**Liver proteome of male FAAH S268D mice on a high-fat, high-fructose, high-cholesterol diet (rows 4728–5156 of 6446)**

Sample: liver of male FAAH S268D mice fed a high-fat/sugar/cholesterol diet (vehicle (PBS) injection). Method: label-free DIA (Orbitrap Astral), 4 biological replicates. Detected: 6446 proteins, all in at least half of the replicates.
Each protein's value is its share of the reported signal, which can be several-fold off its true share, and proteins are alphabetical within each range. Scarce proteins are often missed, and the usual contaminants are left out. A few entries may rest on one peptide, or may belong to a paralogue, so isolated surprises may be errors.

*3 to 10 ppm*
gene_name,description
Aaas,Aladin
Aatf,Protein AATF
Ablim3,Actin-binding LIM protein 3
Adissp,Adipose-secreted signaling protein
Aftph,Aftiphilin
Agpat5,1-acyl-sn-glycerol-3-phosphate acyltransferase epsilon
Agps,"Alkyldihydroxyacetonephosphate synthase, peroxisomal"
Alas1,"5-aminolevulinate synthase, non-specific, mitochondrial"
Aldoc,Fructose-bisphosphate aldolase C
Anapc7,Anaphase-promoting complex subunit 7
Ap1s2,AP-1 complex subunit sigma-2
Ap5b1,AP-5 complex subunit beta-1
Arap1,"Arf-GAP with Rho-GAP domain, ANK repeat and PH domain-containing protein 1"
Arhgef10l,Rho guanine nucleotide exchange factor 10-like protein
Arl6ip4,ADP-ribosylation factor-like protein 6-interacting protein 4
Arsa,Arylsulfatase A
Asap1,"Arf-GAP with SH3 domain, ANK repeat and PH domain-containing protein 1"
Asdurf,Asnsd1 upstream reading frame
Atad2b,"ATPase family, AAA domain containing 2B"
Ate1,Arginyl-tRNA--protein transferase 1
Atg2a,Autophagy-related protein 2 homolog A
Atg2b,Autophagy-related protein 2 homolog B
Atg4b,Cysteine protease ATG4B
Atp7b,Copper-transporting ATPase 2
Atp9b,Probable phospholipid-transporting ATPase IIB
B3gnt7,"UDP-GlcNAc:betaGal beta-1,3-N-acetylglucosaminyltransferase 7"
Bcap29,B-cell receptor-associated protein 29
Bfar,Bifunctional apoptosis regulator
Bloc1s3,Biogenesis of lysosome-related organelles complex 1 subunit 3
Bmp2k,BMP-2-inducible protein kinase
Borcs7,BLOC-1-related complex subunit 7
C1ra,Complement C1r-A subcomponent
Cadm3,Cell adhesion molecule 3
Casd1,N-acetylneuraminate (7)9-O-acetyltransferase
Ccdc168,Coiled-coil domain containing 168
Ccdc171,Coiled-coil domain-containing protein 171
Ccnt1,Cyclin-T1
Cd177,CD177 antigen
Cd59a,CD59A glycoprotein
Cdc42ep2,Cdc42 effector protein 2
Cdc73,Parafibromin
Cdkal1,Threonylcarbamoyladenosine tRNA methylthiotransferase
Celf2,CUGBP Elav-like family member 2
Cfd,Complement factor D
Cfhr1,Complement factor H-related 1
Cfhr2,Complement factor H-related 2
Clcn2,Chloride channel protein 2
Cldn12,Claudin-12
Clec2d,C-type lectin domain family 2 member D
Clip2,CAP-Gly domain-containing linker protein 2
Cln5,Bis(monoacylglycero)phosphate synthase CLN5
Cmtm6,CKLF-like MARVEL transmembrane domain-containing protein 6
COA4,"Cytochrome c oxidase assembly factor 4 homolog, mitochondrial"
Coch,Cochlin
Cog1,Conserved oligomeric Golgi complex subunit 1
Colec12,Collectin-12
Coq8b,"Atypical kinase COQ8B, mitochondrial"
Cpd,Carboxypeptidase D
Cpeb4,Cytoplasmic polyadenylation element-binding protein 4
Cpne2,Copine-2
Crp,C-reactive protein
Ctps1,CTP synthase 1
Ctps2,CTP synthase 2
Ctrl,Chymopasin
Cyb5d2,Neuferricin
Cyld,Ubiquitin carboxyl-terminal hydrolase CYLD
Cyp2b10,Cytochrome P450 2B10
Cyp2c38,Cytochrome P450 2C38
Cyp2j6,Cytochrome P450 2J6
D2hgdh,"D-2-hydroxyglutarate dehydrogenase, mitochondrial"
Dbr1,Lariat debranching enzyme
Dcaf13,DDB1- and CUL4-associated factor 13
Ddx20,Probable ATP-dependent RNA helicase DDX20
Ddx47,Probable ATP-dependent RNA helicase DDX47
Defa20,Alpha-defensin 20
Depdc7,DEP domain-containing protein 7
Dgat2,Diacylglycerol O-acyltransferase 2
Dhx16,Pre-mRNA-splicing factor ATP-dependent RNA helicase DHX16
Dhx58,ATP-dependent RNA helicase DHX58
Dip2b,Disco-interacting protein 2 homolog B
Dmap1,DNA methyltransferase 1-associated protein 1
Dnaaf5,Dynein axonemal assembly factor 5
Dnajc10,DnaJ homolog subfamily C member 10
Dock1,Dedicator of cytokinesis protein 1
Dock5,Dedicator of cytokinesis protein 5
Dohh,Deoxyhypusine hydroxylase
Dpf2,Zinc finger protein ubi-d4
Dph2,2-(3-amino-3-carboxypropyl)histidine synthase subunit 2
Drap1,Dr1-associated corepressor
Dtnb,Dystrobrevin beta
Dus1l,tRNA-dihydrouridine(16/17) synthase [NAD(P)(+)]-like
Eef1akmt1,EEF1A lysine methyltransferase 1
Ehd2,EH domain-containing protein 2
Elovl5,Very long chain fatty acid elongase 5
Eml1,Echinoderm microtubule-associated protein-like 1
Eml3,Echinoderm microtubule-associated protein-like 3
Epdr1,Mammalian ependymin-related protein 1
Epn2,Epsin-2
Epx,Eosinophil peroxidase
Erlin1,Erlin-1
Evi5,Ecotropic viral integration site 5 protein
Exoc6,Exocyst complex component 6
Exosc3,Exosome complex component RRP40
Fabp3,"Fatty acid-binding protein, heart"
Fam120c,Constitutive coactivator of PPAR-gamma-like protein 2
Fam25a,Protein FAM25A
Fas,Tumor necrosis factor receptor superfamily member 6
Fastkd2,"FAST kinase domain-containing protein 2, mitochondrial"
Fbxo4,F-box only protein 4
Fgd4,"FYVE, RhoGEF and PH domain-containing protein 4"
Fkbp9,Peptidyl-prolyl cis-trans isomerase FKBP9
Fnbp1,Formin-binding protein 1
Ftsj3,pre-rRNA 2'-O-ribose RNA methyltransferase FTSJ3
Fuca1,Tissue alpha-L-fucosidase
Gabpa,GA-binding protein alpha chain
Gatm,"Glycine amidinotransferase, mitochondrial"
Gca,Grancalcin
Gdap2,Ganglioside-induced differentiation-associated protein 2
Gdpd1,Lysophospholipase D GDPD1
Gdpgp1,GDP-D-glucose phosphorylase 1
Get4,Golgi to ER traffic protein 4 homolog
Gfra1,GDNF family receptor alpha-1
Gipc1,PDZ domain-containing protein GIPC1
Git1,ARF GTPase-activating protein GIT1
Gltp,Glycolipid transfer protein
Gm58354,"Predicted gene, 58354"
Gmds,"GDP-mannose 4,6 dehydratase"
Gmeb2,Glucocorticoid modulatory element-binding protein 2
Gmfg,Glia maturation factor gamma
Gnpat,Dihydroxyacetone phosphate acyltransferase
Gpat4,Glycerol-3-phosphate acyltransferase 4
Gpatch11,G patch domain-containing protein 11
Gpatch8,G patch domain-containing protein 8
Gpr180,Integral membrane protein GPR180
Gprc5c,G-protein coupled receptor family C group 5 member C
Gsk3a,Glycogen synthase kinase-3 alpha
Gtf3c3,"General transcription factor IIIC, polypeptide 3"
Gtf3c4,General transcription factor 3C polypeptide 4
Gtpbp1,GTP-binding protein 1
Gucy1b1,Guanylate cyclase soluble subunit beta-1
Hgfac,Hepatocyte growth factor activator serine protease
Hip1,Huntingtin-interacting protein 1
Hk2,Hexokinase-2
Hlcs,Biotin--protein ligase
Homer3,Homer protein homolog 3
Hscb,Iron-sulfur cluster co-chaperone protein HscB
Htt,Huntingtin
Ifitm2,Interferon-induced transmembrane protein 2
Ifnar2,Interferon alpha/beta receptor 2
Igfals,Insulin-like growth factor-binding protein complex acid labile subunit
Ighv1-76,Immunoglobulin heavy variable 1-76
Ighv1-82,Immunoglobulin heavy variable 1-82
Igkv13-84,Immunoglobulin kappa chain variable 13-84
Igkv4-91,Ig kappa chain V-IV region S107B
Igkv9-124,Immunoglobulin kappa chain variable 9-124
Iglc1,Ig lambda-1 chain C region
Il16,Pro-interleukin-16
Impact,Protein IMPACT
Inpp5f,Phosphatidylinositide phosphatase SAC2
Ints1,Integrator complex subunit 1
Ints9,Integrator complex subunit 9
Irak4,Interleukin-1 receptor-associated kinase 4
Irf6,Interferon regulatory factor 6
Irs1,Insulin receptor substrate 1
Isy1,Pre-mRNA-splicing factor ISY1 homolog
Itgb5,Integrin beta-5
Jmjd6,Bifunctional arginine demethylase and lysyl-hydroxylase JMJD6
Kdm1a,Lysine-specific histone demethylase 1A
Keap1,Kelch-like ECH-associated protein 1
Khnyn,Protein KHNYN
Kiaa1671,Uncharacterized protein KIAA1671
Kif2a,Kinesin-like protein KIF2A
Klc1,Kinesin light chain 1
Klc2,Kinesin light chain 2
Kpna2,Importin subunit alpha-1
Larp7,La-related protein 7
Leo1,RNA polymerase-associated protein LEO1
Lman2l,VIP36-like protein
Lrch1,Leucine-rich repeat and calponin homology domain-containing protein 1
Lsm1,U6 snRNA-associated Sm-like protein LSm1
Ltn1,E3 ubiquitin-protein ligase listerin
Lyrm2,LYR motif-containing protein 2
Maea,E3 ubiquitin-protein transferase MAEA
Mak16,Protein MAK16 homolog
Man1b1,"Endoplasmic reticulum mannosyl-oligosaccharide 1,2-alpha-mannosidase"
Map4k5,Mitogen-activated protein kinase kinase kinase kinase 5
Mapda,N6-Methyl-AMP deaminase
Mapre2,Microtubule-associated protein RP/EB family member 2
Mark2,Serine/threonine-protein kinase MARK2
Mbd2,Methyl-CpG-binding domain protein 2
Mcrip1,Mapk-regulated corepressor-interacting protein 1
Me2,"NAD-dependent malic enzyme, mitochondrial"
Mea1,Male-enhanced antigen 1
Med25,Mediator of RNA polymerase II transcription subunit 25
Mettl16,RNA N(6)-adenosine-methyltransferase METTL16
Mettl9,Protein-L-histidine N-pros-methyltransferase
Mff,Mitochondrial fission factor
Micu1,"Calcium uptake protein 1, mitochondrial"
Minar2,Major intrinsically disordered NOTCH2-binding receptor 1-like homolog
Minpp1,Multiple inositol polyphosphate phosphatase 1
Mlst8,Target of rapamycin complex subunit LST8
Mnat1,CDK-activating kinase assembly factor MAT1
Morf4l2,Mortality factor 4-like protein 2
Mrfap1,MORF4 family-associated protein 1
Mrpl35,Large ribosomal subunit protein bL35m
Mrtfb,Myocardin-related transcription factor B
Mt1,Metallothionein-1
Mtif3,"Translation initiation factor IF-3, mitochondrial"
Mtmr2,"Phosphatidylinositol-3,5-bisphosphate 3-phosphatase MTMR2"
Mtmr6,"Phosphatidylinositol-3,5-bisphosphate 3-phosphatase MTMR6"
Mtres1,Mitochondrial transcription rescue factor 1
Mtrf1,"Peptide chain release factor 1, mitochondrial"
Mtx3,Metaxin
Mup21,Major urinary protein 21
Myo5b,Unconventional myosin-Vb
Myo7a,Unconventional myosin-VIIa
Ncbp3,Nuclear cap-binding protein subunit 3
Ndufaf6,"NADH dehydrogenase (ubiquinone) complex I, assembly factor 6"
Nelfcd,Negative elongation factor D
Neo1,Neogenin
Nfx1,Transcriptional repressor NF-X1
Nfxl1,"Nuclear transcription factor, X-box binding-like 1"
Nhsl3,NHS-like protein 3
Nifk,MKI67 FHA domain-interacting nucleolar phosphoprotein
Nmrk1,Nicotinamide riboside kinase 1
Nol6,Nucleolar protein 6
Nop2,28S rRNA (cytosine-C(5))-methyltransferase
Nostrin,Nostrin
Notch2,Neurogenic locus notch homolog protein 2
Npm3,Nucleoplasmin-3
Nr1d1,Nuclear receptor subfamily 1 group D member 1
Nr2f6,Nuclear receptor subfamily 2 group F member 6
Nrp1,Neuropilin-1
Nsd3,Histone-lysine N-methyltransferase NSD3
Nsdhl,"Sterol-4-alpha-carboxylate 3-dehydrogenase, decarboxylating"
Ormdl3,ORM1-like protein 3
P4ha1,Prolyl 4-hydroxylase subunit alpha-1
Pak1ip1,p21-activated protein kinase-interacting protein 1
Pak4,Serine/threonine-protein kinase PAK 4
Pals1,Protein PALS1
Pank2,"Pantothenate kinase 2, mitochondrial"
Pank4,4'-phosphopantetheine phosphatase
Parp10,Protein mono-ADP-ribosyltransferase PARP10
Pars2,"Probable proline--tRNA ligase, mitochondrial"
Parvb,Beta-parvin
Pcid2,PCI domain-containing protein 2
Pcmtd2,Protein-L-isoaspartate O-methyltransferase domain-containing protein 2
Pdcd11,Protein RRP5 homolog
Pde9a,"High affinity cGMP-specific 3',5'-cyclic phosphodiesterase 9A"
Pdpk1,3-phosphoinositide-dependent protein kinase 1
Pelp1,"Proline-, glutamic acid- and leucine-rich protein 1"
Pfn2,Profilin-2
Pglyrp2,N-acetylmuramoyl-L-alanine amidase
Phaf1,Phagosome assembly factor 1
Phc3,Polyhomeotic-like protein 3
Phf3,PHD finger protein 3
Pi4kb,Phosphatidylinositol 4-kinase beta
Pithd1,PITH domain-containing protein 1
Pja1,E3 ubiquitin-protein ligase Praja-1
Pkp4,Plakophilin-4
Plcg2,"1-phosphatidylinositol 4,5-bisphosphate phosphodiesterase gamma-2"
Plcl2,Inactive phospholipase C-like protein 2
Plod3,Multifunctional procollagen lysine hydroxylase and glycosyltransferase LH3
Pmvk,Phosphomevalonate kinase
Pole3,DNA polymerase epsilon subunit 3
Polr2g,DNA-directed RNA polymerase II subunit RPB7
Polrmt,"DNA-directed RNA polymerase, mitochondrial"
Ppdpf,Pancreatic progenitor cell differentiation and proliferation factor
Ppil4,Peptidyl-prolyl cis-trans isomerase-like 4
Ppp1r10,Serine/threonine-protein phosphatase 1 regulatory subunit 10
Ppp2r2d,Serine/threonine-protein phosphatase 2A 55 kDa regulatory subunit B delta isoform
Praf2,PRA1 family protein 2
Prcc,Papillary Renal Cell carcinoma (Translocation-associated)
Prg2,Bone marrow proteoglycan
Prmt1,Protein arginine N-methyltransferase 1
Proser2,Proline and serine-rich protein 2
Ptdss1,Phosphatidylserine synthase 1
Ptgfrn,Prostaglandin F2 receptor negative regulator
Ptk2b,Protein-tyrosine kinase 2-beta
Ptp4a2,Protein tyrosine phosphatase type IVA 2
Ptprc,Receptor-type tyrosine-protein phosphatase C
Pum2,Pumilio homolog 2
Pusl1,tRNA pseudouridine synthase-like 1
Pwp2,Periodic tryptophan protein 2 homolog
Pycard,Apoptosis-associated speck-like protein containing a CARD
Pyurf,"Protein preY, mitochondrial"
Q0VG49,Uncharacterized protein C15orf61 homolog
Q9CWB7,Glutaredoxin-like protein C5orf63 homolog
Q9D937,Uncharacterized protein C11orf98 homolog
Rab19,Ras-related protein Rab-19
Rab29,Ras-related protein Rab-7L1
Rabl6,Rab-like protein 6
Ralbp1,RalA-binding protein 1
Ralgapb,Ral GTPase-activating protein subunit beta
Rarres2,Retinoic acid receptor responder protein 2
Rasa1,Ras GTPase-activating protein 1
Rasa3,Ras GTPase-activating protein 3
Rbbp6,E3 ubiquitin-protein ligase RBBP6
Rbm33,RNA-binding protein 33
Retnlg,Resistin-like gamma
Rgs1,Regulator of G-protein signaling 1
Rhob,Rho-related GTP-binding protein RhoB
Rhod,Rho-related GTP-binding protein RhoD
Rin3,Ras and Rab interactor 3
Rint1,RAD50-interacting protein 1
Riox2,Ribosomal oxygenase 2
Rnf13,E3 ubiquitin-protein ligase RNF13
Rnf141,RING finger protein 141
Rnf25,E3 ubiquitin-protein ligase RNF25
Rpa1,Replication protein A 70 kDa DNA-binding subunit
Rps6ka3,Ribosomal protein S6 kinase alpha-3
Rps6kb1,Ribosomal protein S6 kinase beta-1
Rragc,Ras-related GTP-binding protein C
Rrp12,RRP12-like protein
Rrp7a,Ribosomal RNA-processing protein 7 homolog A
Rrp9,U3 small nucleolar RNA-interacting protein 2
Rrs1,Ribosome biogenesis regulatory protein homolog
Rsrc1,Serine/Arginine-related protein 53
Rtp3,Receptor-transporting protein 3
S100a4,Protein S100-A4
Saa1,Serum amyloid A-1 protein
Sap30l,Histone deacetylase complex subunit SAP30L
Scaf4,SR-related and CTD-associated factor 4
Scaf8,SR-related and CTD-associated factor 8
Seh1l,Nucleoporin SEH1
Serinc5,Serine incorporator 5
Serpinb6b,NK13
Sfr1,Swi5-dependent recombination DNA repair protein 1 homolog
Sft2d2,Vesicle transport protein SFT2B
Sgsh,Heparan N-sulfatase
Sh3d19,SH3 domain-containing protein 19
Sh3kbp1,SH3 domain-containing kinase-binding protein 1
Sik3,Serine/threonine-protein kinase SIK3
Sike1,Suppressor of IKBKE 1
Sin3a,Paired amphipathic helix protein Sin3a
Slc12a4,Solute carrier family 12 member 4
Slc16a2,Monocarboxylate transporter 8
Slc25a24,Mitochondrial adenyl nucleotide antiporter SLC25A24
Slc25a51,Mitochondrial nicotinamide adenine dinucleotide transporter SLC25A51
Slc27a1,Long-chain fatty acid transport protein 1
Slc30a10,Calcium/manganese antiporter SLC30A10
Slc35f6,Solute carrier family 35 member F6
Slc38a10,Solute carrier family 38 member 10
Slc47a1,Multidrug and toxin extrusion protein 1
Slx9,Ribosome biogenesis protein SLX9 homolog
Smad1,Mothers against decapentaplegic homolog 1
Smg9,Nonsense-mediated mRNA decay factor SMG9
Smim12,Small integral membrane protein 12
Snrnp27,U4/U6.U5 small nuclear ribonucleoprotein 27 kDa protein
Snx30,Sorting nexin-30
Snx8,Sorting nexin-8
Sp100,Nuclear autoantigen Sp-100
Spag7,Sperm-associated antigen 7
Spg21,Maspardin
Srpk2,SRSF protein kinase 2
Ssh3,Protein phosphatase Slingshot homolog 3
St3gal5,"Lactosylceramide alpha-2,3-sialyltransferase"
Stim2,Stromal interaction molecule 2
Stk16,Serine/threonine-protein kinase 16
Stk25,Serine/threonine-protein kinase 25
Strbp,Spermatid perinuclear RNA-binding protein
Strip1,Striatin-interacting protein 1
Stx11,Syntaxin-11
Stx6,Syntaxin-6
Stxbp6,Syntaxin-binding protein 6
Sugp1,SURP and G-patch domain-containing protein 1
Syf2,Pre-mRNA-splicing factor SYF2
Syvn1,E3 ubiquitin-protein ligase synoviolin
Tacc1,Transforming acidic coiled-coil-containing protein 1
Taf12,Transcription initiation factor TFIID subunit 12
Tbc1d13,TBC1 domain family member 13
Tbc1d2b,TBC1 domain family member 2B
Tbk1,Serine/threonine-protein kinase TBK1
Tbl3,Transducin beta-like protein 3
Tcn2,Transcobalamin-2
Tdg,G/T mismatch-specific thymine DNA glycosylase
Tdrd3,Tudor domain-containing protein 3
Tdrp,Testis development-related protein
Tgtp2/Tgtp1,T-cell-specific guanine nucleotide triphosphate-binding protein 2
Thy1,Thy-1 membrane glycoprotein
Tigar,"Fructose-2,6-bisphosphatase TIGAR"
Tmed3,Transmembrane emp24 domain-containing protein 3
Tmem126b,"Complex I assembly factor TMEM126B, mitochondrial"
Tmem186,Transmembrane protein 186
Tmem223,Transmembrane protein 223
Tmf1,TATA element modulatory factor
Tnrc6b,Trinucleotide repeat-containing gene 6B protein
Tp53bp2,Apoptosis-stimulating of p53 protein 2
Tp53rkb,EKC/KEOPS complex subunit Tp53rkb
Trim3,Tripartite motif-containing protein 3
Trip10,Cdc42-interacting protein 4
Trip6,Thyroid receptor-interacting protein 6
Trmt2a,tRNA (uracil-5-)-methyltransferase homolog A
Tsc22d4,TSC22 domain family protein 4
Tspan8,Tetraspanin-8
Ttc19,"Tetratricopeptide repeat protein 19, mitochondrial"
Tuba8,Tubulin alpha-8 chain
Tyk2,Non-receptor tyrosine-protein kinase TYK2
Ube2a,Ubiquitin-conjugating enzyme E2 A
Ubr1,E3 ubiquitin-protein ligase UBR1
Ubr2,E3 ubiquitin-protein ligase UBR2
Umad1,UMAP1-MVP12 associated (UMA) domain containing 1
Uqcc1,Ubiquinol-cytochrome c reductase complex assembly factor 1
Usp16,Ubiquitin carboxyl-terminal hydrolase 16
Usp25,Ubiquitin carboxyl-terminal hydrolase 25
Utp18,U3 small nucleolar RNA-associated protein 18 homolog
Vasp,Vasodilator-stimulated phosphoprotein
Vav1,Proto-oncogene vav
Vcam1,Vascular cell adhesion protein 1
Vps33a,Vacuolar protein sorting-associated protein 33A
Vps33b,Vacuolar protein sorting-associated protein 33B
Vps37c,Vacuolar protein sorting-associated protein 37C
Vps39,Vam6/Vps39-like protein
Vsig4,V-set and immunoglobulin domain containing 4
Wars2,"Tryptophan--tRNA ligase, mitochondrial"
Wdr18,WD repeat-containing protein 18
Wdr26,WD repeat-containing protein 26
Wdr45,WD repeat domain phosphoinositide-interacting protein 4
Wdr82,WD repeat-containing protein 82
Wfs1,Wolframin
Wipf3,WAS/WASL-interacting protein family member 3
Wtap,Pre-mRNA-splicing regulator WTAP
Xab2,Pre-mRNA-splicing factor SYF1
Yipf1,Protein YIPF1
Ylpm1,YLP motif-containing protein 1
Yod1,Ubiquitin thioesterase OTU1
Yrdc,Threonylcarbamoyl-AMP synthase
Zcchc24,Zinc finger CCHC domain-containing protein 24
Zfp36l1,mRNA decay activator protein ZFP36L1